Acvr1c Activin receptor type-1C, Mus musculus

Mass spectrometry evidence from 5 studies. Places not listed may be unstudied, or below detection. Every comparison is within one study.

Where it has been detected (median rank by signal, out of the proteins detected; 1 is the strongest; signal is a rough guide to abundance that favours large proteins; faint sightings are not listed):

  visceral adipose tissue; no. 960 of 8700 (1 study)
  subcutaneous adipose tissue; no. 1000 of 8700 (1 study)
  MIN6 cells; no. 2600 of 8300 (1 study)
  gonadal adipose tissue; no. 3300 of 6400 (1 study)
  subcutaneous white adipose tissue; no. 3400 of 5900 (2 studies, 2800 to 4000)

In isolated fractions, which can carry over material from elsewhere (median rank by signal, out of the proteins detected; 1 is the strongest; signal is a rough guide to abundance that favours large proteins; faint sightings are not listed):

  brown adipocytes, mitochondria; no. 800 of 3200 (1 study)

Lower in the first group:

  Mtch2 siRNA knockdown vs control siRNA [mitochondria isolated from immortalized mouse brown adipocytes differentiated in culture]: 1.5× (n=4)